Drosophila melanogaster l(3)neo7 (U6 snRNA-associated Sm-like protein LSm8) [Q9W087]

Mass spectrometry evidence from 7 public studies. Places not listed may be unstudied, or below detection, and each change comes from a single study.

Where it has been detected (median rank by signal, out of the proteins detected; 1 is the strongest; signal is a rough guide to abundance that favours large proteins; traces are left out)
- larva: no. 1900 of 5000 (1 study)
- prepupa: no. 2400 of 6900 (1 study)
- head: no. 2800 of 5300 (3 studies, 2500 to 3200)
- testis: no. 3100 of 5700 (1 study)

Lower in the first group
- P. entomophila infection (16 h) vs uninfected — dissected guts of adult female Drosophila melanogaster — 1.9x (n=5)

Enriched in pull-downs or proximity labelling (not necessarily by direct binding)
- UV crosslinked vs non-crosslinked — oligo-dT polyA+ RNA pull-downs from Drosophila S2 cells — quantified only in UV (n=3)